Zcchc7 Zinc finger CCHC domain-containing protein 7 in Rattus norvegicus

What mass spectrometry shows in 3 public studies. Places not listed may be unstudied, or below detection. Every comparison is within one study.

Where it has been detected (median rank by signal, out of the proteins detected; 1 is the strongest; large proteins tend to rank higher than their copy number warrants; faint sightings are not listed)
INS-1E cells: rank 6200 of 10000 (1 study)

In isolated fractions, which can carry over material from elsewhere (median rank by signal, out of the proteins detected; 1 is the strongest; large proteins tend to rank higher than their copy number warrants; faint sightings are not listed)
INS-1E cells, nucleus: rank 1900 of 9300 (1 study)

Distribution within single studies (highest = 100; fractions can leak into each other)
fractions of INS-1E cells: nucleus 100, whole 9, membranes 8

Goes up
3 days of differentiation vs undifferentiated myoblasts — membrane-enriched fraction of rat L6 myoblast cell line differentiated into myotubes — 1.4× (n=3)
7-day myotubes vs undifferentiated myoblasts — membrane-enriched fraction of rat L6 myoblast cell line differentiated into myotubes — 1.3× (n=3)

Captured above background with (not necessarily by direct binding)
Cypher-BioID2 pull-down vs BioID2 alone — streptavidin pull-downs of biotinylated proteins from neonatal rat ventricular cardiomyocytes expressing BioID2 — 9.4× (n=3)

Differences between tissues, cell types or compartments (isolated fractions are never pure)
nucleus vs total lysate — Rattus norvegicus INS-1E cells — 11× higher (n=3)